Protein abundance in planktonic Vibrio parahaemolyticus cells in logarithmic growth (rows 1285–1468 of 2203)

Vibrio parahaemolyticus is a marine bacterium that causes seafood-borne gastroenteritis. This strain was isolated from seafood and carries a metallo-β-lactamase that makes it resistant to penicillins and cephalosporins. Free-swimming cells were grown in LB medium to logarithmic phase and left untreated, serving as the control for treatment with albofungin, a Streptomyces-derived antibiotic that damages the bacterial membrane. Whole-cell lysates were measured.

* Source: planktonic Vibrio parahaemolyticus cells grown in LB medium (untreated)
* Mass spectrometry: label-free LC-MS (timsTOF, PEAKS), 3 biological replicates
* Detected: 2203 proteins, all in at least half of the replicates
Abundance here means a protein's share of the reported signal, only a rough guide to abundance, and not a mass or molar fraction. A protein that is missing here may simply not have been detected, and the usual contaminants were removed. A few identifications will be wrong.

Rank,Id,Name,Share (ppm)
1285,NZ_MQUE01000007.1_prot_WP_029805386.1_43,EAL domain-containing protein,31
1286,prpB,methylisocitrate lyase,31
1287,NZ_MQUE01000003.1_prot_WP_029806111.1_34,methyl-accepting chemotaxis protein,31
1288,NZ_MQUE01000020.1_prot_WP_029803745.1_22,hypothetical protein,31
1289,NZ_MQUE01000044.1_prot_WP_021454419.1_41,PilT/PilU family type 4a pilus ATPase,31
1290,glnD,bifunctional uridylyltransferase/uridylyl-removing protein GlnD,31
1291,lexA,transcriptional repressor LexA,31
1292,rsuA,16S rRNA pseudouridine(516) synthase RsuA,31
1293,rsmF,16S rRNA (cytosine(1407)-C(5))-methyltransferase RsmF,31
1294,NZ_MQUE01000007.1_prot_WP_021453525.1_44,LpxL/LpxP family Kdo(2)-lipid IV(A) lauroyl/palmitoleoyl acyltransferasee,31
1295,NZ_MQUE01000015.1_prot_WP_029804887.1_74,CreA family protein,30
1296,zapD,cell division protein ZapD,30
1297,NZ_MQUE01000016.1_prot_WP_005464962.1_11,S-(hydroxymethyl)glutathione dehydrogenase/class III alcohol dehydrogenase,30
1298,NZ_MQUE01000020.1_prot_WP_029805087.1_26,endonuclease/exonuclease/phosphatase family protein,30
1299,NZ_MQUE01000020.1_prot_WP_005482597.1_24,peptidoglycan DD-metalloendopeptidase family protein,30
1300,NZ_MQUE01000003.1_prot_WP_005495951.1_36,porin family protein,30
1301,rbsK,ribokinase,30
1302,NZ_MQUE01000024.1_prot_WP_029805498.1_31,YcjF family protein,30
1303,NZ_MQUE01000042.1_prot_WP_029804374.1_41,glycerate kinase,30
1304,NZ_MQUE01000023.1_prot_WP_005459158.1_29,Zn-ribbon-containing protein,30
1305,sltY,murein transglycosylase,30
1306,NZ_MQUE01000020.1_prot_WP_029803829.1_25,DOPA 4 5-dioxygenase family protein,30
1307,rmuC,DNA recombination protein RmuC,29
1308,hisIE,bifunctional phosphoribosyl-AMP cyclohydrolase/phosphoribosyl-ATP diphosphatase HisIE,29
1309,fliI,flagellar protein export ATPase FliI,29
1310,purU,formyltetrahydrofolate deformylase,29
1311,NZ_MQUE01000019.1_prot_WP_005398278.1_17,phasin family protein,29
1312,NZ_MQUE01000001.1_prot_WP_025818333.1_19,class I SAM-dependent methyltransferase,29
1313,queE,7-carboxy-7-deazaguanine synthase QueE,29
1314,NZ_MQUE01000007.1_prot_WP_025553789.1_43,SPOR domain-containing protein,29
1315,NZ_MQUE01000024.1_prot_WP_005485468.1_30,porin family protein,29
1316,NZ_MQUE01000007.1_prot_WP_005478617.1_43,sigma-54 dependent transcriptional regulator,29
1317,NZ_MQUE01000015.1_prot_WP_005498752.1_72,transporter substrate-binding domain-containing protein,29
1318,NZ_MQUE01000042.1_prot_WP_193432436.1_41,HlyD family secretion protein,29
1319,NZ_MQUE01000022.1_prot_WP_005463697.1_27,5'-methylthioadenosine/adenosylhomocysteine nucleosidase,29
1320,mlaD,outer membrane lipid asymmetry maintenance protein MlaD,29
1321,NZ_MQUE01000016.1_prot_WP_029805162.1_11,FapA family protein,29
1322,NZ_MQUE01000007.1_prot_WP_077345714.1_44,glycosyltransferase,29
1323,NZ_MQUE01000019.1_prot_WP_005463498.1_17,NapC/NirT family cytochrome c,28
1324,NZ_MQUE01000008.1_prot_WP_005481102.1_45,sigma-54 dependent transcriptional regulator,28
1325,NZ_MQUE01000022.1_prot_WP_029804559.1_27,exonuclease SbcCD subunit D,28
1326,glnG,nitrogen regulation protein NR(I),28
1327,NZ_MQUE01000003.1_prot_WP_029804351.1_36,TrkA family potassium uptake protein,28
1328,NZ_MQUE01000001.1_prot_WP_005495162.1_43,hypothetical protein,28
1329,pncC,nicotinamide-nucleotide amidase,28
1330,hflX,,28
1331,NZ_MQUE01000020.1_prot_WP_005375342.1_23,peptidylprolyl isomerase,28
1332,NZ_MQUE01000015.1_prot_WP_005454180.1_71,XRE family transcriptional regulator,28
1333,NZ_MQUE01000003.1_prot_WP_041954079.1_36,deoxyguanosinetriphosphate triphosphohydrolase family protein,28
1334,NZ_MQUE01000007.1_prot_WP_029804588.1_44,capsule biosynthesis GfcC family protein,28
1335,NZ_MQUE01000020.1_prot_WP_015312995.1_23,methyl-accepting chemotaxis protein,28
1336,ubiH,2-octaprenyl-6-methoxyphenyl hydroxylase,27
1337,sixA,phosphohistidine phosphatase SixA,27
1338,mltF,membrane-bound lytic murein transglycosylase MltF,27
1339,NZ_MQUE01000022.1_prot_WP_005499171.1_27,CoA-acylating methylmalonate-semialdehyde dehydrogenase,27
1340,NZ_MQUE01000044.1_prot_WP_005461717.1_41,YqgE/AlgH family protein,27
1341,NZ_MQUE01000014.1_prot_WP_005489583.1_49,UbiX family flavin prenyltransferase,27
1342,NZ_MQUE01000020.1_prot_WP_017448113.1_25,2-oxo acid dehydrogenase subunit E2,27
1343,NZ_MQUE01000003.1_prot_WP_029806186.1_36,hypothetical protein,27
1344,NZ_MQUE01000017.1_prot_WP_005453959.1_13,hypothetical protein,27
1345,astA,arginine N-succinyltransferase,26
1346,NZ_MQUE01000006.1_prot_WP_005461836.1_42,PhoH family protein,26
1347,NZ_MQUE01000035.1_prot_WP_005460374.1_39,chorismate lyase,26
1348,NZ_MQUE01000016.1_prot_WP_005464847.1_11,HlyD family type I secretion periplasmic adaptor subunit,26
1349,NZ_MQUE01000018.1_prot_WP_029805108.1_14,DUF294 nucleotidyltransferase-like domain-containing protein,26
1350,torD,molecular chaperone TorD,26
1351,NZ_MQUE01000016.1_prot_WP_005499881.1_96,PH domain-containing protein,26
1352,NZ_MQUE01000001.1_prot_WP_005494950.1_17,GAF domain-containing protein,26
1353,nth,endonuclease III,26
1354,NZ_MQUE01000023.1_prot_WP_005460156.1_30,hydrogen peroxide-inducible genes activator,26
1355,zur,zinc uptake transcriptional repressor Zur,26
1356,NZ_MQUE01000022.1_prot_WP_005463577.1_28,GMP reductase,26
1357,NZ_MQUE01000002.1_prot_WP_020835443.1_19,substrate-binding domain-containing protein,26
1358,NZ_MQUE01000020.1_prot_WP_029805156.1_25,HAD family phosphatase,26
1359,NZ_MQUE01000016.1_prot_WP_005460779.1_12,RpiB/LacA/LacB family sugar-phosphate isomerase,26
1360,NZ_MQUE01000001.1_prot_WP_005455078.1_91,fructosamine kinase family protein,26
1361,NZ_MQUE01000034.1_prot_WP_029805282.1_38,PTS fructose transporter subunit IIB,26
1362,NZ_MQUE01000034.1_prot_WP_005478119.1_39,ABC transporter ATP-binding protein,25
1363,NZ_MQUE01000015.1_prot_WP_005479403.1_80,late competence development ComFB family protein,25
1364,NZ_MQUE01000003.1_prot_3262,GntR family transcriptional regulator,25
1365,rnt,ribonuclease T,25
1366,NZ_MQUE01000020.1_prot_WP_005459239.1_21,sugar O-acetyltransferase,25
1367,NZ_MQUE01000003.1_prot_WP_005481800.1_35,lipid A deacylase LpxR family protein,25
1368,NZ_MQUE01000020.1_prot_WP_005464022.1_21,NUDIX domain-containing protein,25
1369,NZ_MQUE01000015.1_prot_WP_005461031.1_81,DUF3069 domain-containing protein,25
1370,NZ_MQUE01000002.1_prot_WP_029805058.1_19,YggN family protein,25
1371,NZ_MQUE01000032.1_prot_WP_025442383.1_37,topoisomerase DNA-binding C4 zinc finger domain-containing protein,25
1372,NZ_MQUE01000044.1_prot_WP_025796429.1_41,YggT family protein,25
1373,NZ_MQUE01000003.1_prot_WP_029804699.1_32,thiopurine S-methyltransferase,25
1374,NZ_MQUE01000002.1_prot_WP_025508445.1_19,gamma-glutamylcyclotransferase,24
1375,cobB,NAD-dependent protein deacylase,24
1376,ftsX,permease-like cell division protein FtsX,24
1377,NZ_MQUE01000020.1_prot_WP_021821296.1_21,OsmC family protein,24
1378,NZ_MQUE01000002.1_prot_WP_005456059.1_18,bifunctional diguanylate cyclase/phosphodiesterase,24
1379,rbsA,ribose ABC transporter ATP-binding protein RbsA,24
1380,NZ_MQUE01000008.1_prot_WP_025574821.1_45,DUF3379 domain-containing protein,24
1381,gmhB,D-glycero-beta-D-manno-heptose 1 7-bisphosphate 7-phosphatase,24
1382,NZ_MQUE01000002.1_prot_WP_005465166.1_20,glycine cleavage system protein R,24
1383,NZ_MQUE01000020.1_prot_WP_021486949.1_23,alpha-amylase family protein,24
1384,NZ_MQUE01000032.1_prot_WP_020904430.1_37,serine/threonine protein kinase,24
1385,NZ_MQUE01000003.1_prot_3319,FAD-binding oxidoreductase,24
1386,NZ_MQUE01000003.1_prot_WP_005495596.1_33,acyl-CoA dehydrogenase,24
1387,opaR,transcriptional regulator OpaR,24
1388,NZ_MQUE01000023.1_prot_WP_005483015.1_30,DUF1904 domain-containing protein,24
1389,trkA,Trk system potassium transporter TrkA,23
1390,NZ_MQUE01000020.1_prot_WP_029804745.1_26,alkene reductase,23
1391,NZ_MQUE01000003.1_prot_WP_005495942.1_36,RNA methyltransferase,23
1392,NZ_MQUE01000003.1_prot_WP_005462302.1_33,glycine zipper 2TM domain-containing protein,23
1393,torS,TMAO reductase system sensor histidine kinase/response regulator TorS,23
1394,NZ_MQUE01000022.1_prot_WP_025559330.1_28,sulfurtransferase,23
1395,NZ_MQUE01000007.1_prot_WP_023583840.1_43,TatD family hydrolase,23
1396,NZ_MQUE01000020.1_prot_WP_029804659.1_22,GFA family protein,23
1397,NZ_MQUE01000023.1_prot_WP_005490463.1_29,2-octaprenyl-3-methyl-6-methoxy-1 4-benzoquinol hydroxylase,23
1398,prmB,50S ribosomal protein L3 N(5)-glutamine methyltransferase,23
1399,NZ_MQUE01000018.1_prot_WP_005456944.1_14,TetR/AcrR family transcriptional regulator,23
1400,NZ_MQUE01000003.1_prot_WP_029845783.1_34,cystathionine beta-lyase,23
1401,coaA,type I pantothenate kinase,23
1402,tmk,dTMP kinase,23
1403,cadC,lysine decarboxylation/transport transcriptional activator CadC,23
1404,nadK,NAD(+) kinase,23
1405,recC,exodeoxyribonuclease V subunit gamma,23
1406,NZ_MQUE01000002.1_prot_WP_024703540.1_18,NADP-dependent oxidoreductase,23
1407,nlpI,lipoprotein NlpI,23
1408,NZ_MQUE01000017.1_prot_WP_025526653.1_13,SEC-C domain-containing protein,22
1409,NZ_MQUE01000001.1_prot_WP_005495024.1_13,DUF2987 domain-containing protein,22
1410,NZ_MQUE01000020.1_prot_WP_005498481.1_25,methyl-accepting chemotaxis protein,22
1411,NZ_MQUE01000008.1_prot_WP_005457755.1_45,protein phosphatase CheZ,22
1412,NZ_MQUE01000007.1_prot_WP_020839966.1_44,FdtA/QdtA family cupin domain-containing protein,22
1413,NZ_MQUE01000003.1_prot_WP_005462644.1_33,DUF2786 domain-containing protein,22
1414,nhaB,Na(+)/H(+) antiporter NhaB,22
1415,rlmA,23S rRNA (guanine(745)-N(1))-methyltransferase,22
1416,rlmH,23S rRNA (pseudouridine(1915)-N(3))-methyltransferase RlmH,22
1417,NZ_MQUE01000014.1_prot_WP_025540237.1_61,FAD-dependent oxidoreductase,21
1418,rfaH,transcription/translation regulatory transformer protein RfaH,21
1419,NZ_MQUE01000007.1_prot_WP_020904339.1_44,glycosyltransferase,21
1420,NZ_MQUE01000007.1_prot_WP_005456791.1_43,bifunctional GNAT family N-acetyltransferase/hotdog fold thioesterase,21
1421,NZ_MQUE01000015.1_prot_WP_005455385.1_76,outer membrane protein transport protein,21
1422,cueR,Cu(I)-responsive transcriptional regulator,21
1423,syd,SecY-interacting protein,21
1424,NZ_MQUE01000017.1_prot_WP_005465084.1_12,PHP domain-containing protein,21
1425,NZ_MQUE01000020.1_prot_WP_029803820.1_25,arginine ABC transporter substrate-binding protein,21
1426,envZ,two-component system sensor histidine kinase EnvZ,21
1427,NZ_MQUE01000006.1_prot_WP_005388453.1_42,MSHA biogenesis protein MshA,21
1428,epmB,EF-P beta-lysylation protein EpmB,21
1429,NZ_MQUE01000019.1_prot_WP_020841897.1_17,methyl-accepting chemotaxis protein,21
1430,ttcA,tRNA 2-thiocytidine(32) synthetase TtcA,21
1431,NZ_MQUE01000008.1_prot_WP_025505995.1_45,DUF2802 domain-containing protein,21
1432,maiA,maleylacetoacetate isomerase,21
1433,NZ_MQUE01000020.1_prot_WP_005464009.1_21,hypothetical protein,21
1434,NZ_MQUE01000022.1_prot_WP_025540540.1_27,DUF4136 domain-containing protein,21
1435,galK,galactokinase,20
1436,rapZ,RNase adapter RapZ,20
1437,NZ_MQUE01000017.1_prot_WP_025554065.1_13,ABC-type transport auxiliary lipoprotein family protein,20
1438,pspB,envelope stress response membrane protein PspB,20
1439,ebgR,transcriptional regulator EbgR,20
1440,NZ_MQUE01000002.1_prot_WP_005461253.1_18,AI-2E family transporter,20
1441,NZ_MQUE01000008.1_prot_WP_015297091.1_45,SPOR domain-containing protein,20
1442,NZ_MQUE01000007.1_prot_WP_005455219.1_43,ABC transporter permease,20
1443,aroE,shikimate dehydrogenase,20
1444,NZ_MQUE01000027.1_prot_WP_005497586.1_31,DUF1481 domain-containing protein,20
1445,NZ_MQUE01000034.1_prot_WP_005499665.1_38,acyl-CoA thioesterase,20
1446,NZ_MQUE01000007.1_prot_WP_025502333.1_43,class I SAM-dependent methyltransferase,20
1447,NZ_MQUE01000016.1_prot_WP_029804444.1_91,aminotransferase class V-fold PLP-dependent enzyme,20
1448,NZ_MQUE01000016.1_prot_WP_005464845.1_11,type I secretion system permease/ATPase,20
1449,NZ_MQUE01000014.1_prot_WP_021487174.1_49,TRAP transporter permease,20
1450,lnt,apolipoprotein N-acyltransferase,20
1451,NZ_MQUE01000015.1_prot_WP_029806628.1_77,trans-2-enoyl-CoA reductase family protein,20
1452,NZ_MQUE01000004.1_prot_WP_020839768.1_40,O-succinylhomoserine (thiol)-lyase,20
1453,treR,trehalose operon repressor TreR,20
1454,NZ_MQUE01000017.1_prot_WP_005460092.1_14,YcgN family cysteine cluster protein,20
1455,NZ_MQUE01000020.1_prot_WP_029803785.1_22,GH92 family glycosyl hydrolase,20
1456,NZ_MQUE01000023.1_prot_WP_005496218.1_29,septal ring lytic transglycosylase RlpA family protein,20
1457,NZ_MQUE01000018.1_prot_WP_025524566.1_14,protein-disulfide reductase DsbD,20
1458,mobA,molybdenum cofactor guanylyltransferase MobA,20
1459,NZ_MQUE01000003.1_prot_WP_017448699.1_36,isochorismate synthase,20
1460,NZ_MQUE01000007.1_prot_WP_029845626.1_43,NAD(P)/FAD-dependent oxidoreductase,20
1461,flgN,flagellar export chaperone FlgN,19
1462,hisD,histidinol dehydrogenase,19
1463,NZ_MQUE01000002.1_prot_WP_005494030.1_18,phosphoglucomutase/phosphomannomutase family protein,19
1464,NZ_MQUE01000003.1_prot_WP_005460544.1_36,YcgL domain-containing protein,19
1465,NZ_MQUE01000024.1_prot_WP_021453018.1_31,YcjX family protein,19
1466,NZ_MQUE01000006.1_prot_WP_005497276.1_42,type II secretion system protein GspM,19
1467,trpCF,bifunctional indole-3-glycerol-phosphate synthase TrpC/phosphoribosylanthranilate isomerase TrpF,19
1468,fadA,acetyl-CoA C-acyltransferase FadA,19